kdsD (Arabinose 5-phosphate isomerase KdsD) in Pseudomonas aeruginosa

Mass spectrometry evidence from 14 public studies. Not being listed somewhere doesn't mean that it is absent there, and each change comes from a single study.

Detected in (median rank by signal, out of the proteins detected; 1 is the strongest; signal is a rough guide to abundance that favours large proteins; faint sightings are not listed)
- cultured cells (Pseudomonas aeruginosa with Pseudomonas phage phiKZ) | #520 of 3000 (2 studies, 440 to 590)
- cultured cells (Pseudomonas aeruginosa with Pseudomonas phage WCHPA-P1) | #770 of 3400 (1 study)
- cultured cells | #840 of 2800 (12 studies, middle half 750 to 1100)
- intracellular in epithelial cells (Pseudomonas aeruginosa with Homo sapiens) | #1000 of 4200 (1 study)